LOC100781128 Peptidylprolyl isomerase in Glycine max

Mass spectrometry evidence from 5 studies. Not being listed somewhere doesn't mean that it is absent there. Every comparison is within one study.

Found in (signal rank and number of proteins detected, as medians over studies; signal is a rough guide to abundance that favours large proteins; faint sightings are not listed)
leaf | rank 1200 of 7200 (1 study)
radicle | rank 860 of 3100 (1 study)
root | rank 1600 of 5500 (1 study)
alternative protein food | rank 1500 of 4300 (1 study)
seed | rank 1800 of 3500 (1 study)